Title: JAL10 (Jacalin-related lectin 10), Arabidopsis thaliana

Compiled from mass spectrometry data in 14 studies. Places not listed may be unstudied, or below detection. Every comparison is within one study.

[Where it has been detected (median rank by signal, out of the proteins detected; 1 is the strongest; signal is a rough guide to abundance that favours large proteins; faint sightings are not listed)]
* root [rank 1900 of 5700 (6 studies, 900 to 4600)]
* whole plant [rank 2300 of 5100 (2 studies, 1900 to 2700)]
* seedling [rank 3000 of 6100 (5 studies, 590 to 4100)]

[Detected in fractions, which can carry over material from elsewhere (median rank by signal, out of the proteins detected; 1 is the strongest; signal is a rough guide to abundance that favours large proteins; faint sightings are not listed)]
* root, plasma membrane [rank 1400 of 4800 (1 study)]

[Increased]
* nitrogen starvation vs control with nitrogen [Arabidopsis thaliana Col-0 plants]: 2.3x (n=4)
* nitrogen starvation vs control with nitrogen, in atg5 knockout [Arabidopsis thaliana plants]: 2.1x (n=4)
* nitrogen starvation vs control with nitrogen, in atg7 knockout [Arabidopsis thaliana plants]: 2.5x (n=4)
* nitrogen starvation vs control with nitrogen, in atg8 nine-gene mutant [Arabidopsis thaliana plants]: 2.5x (n=4)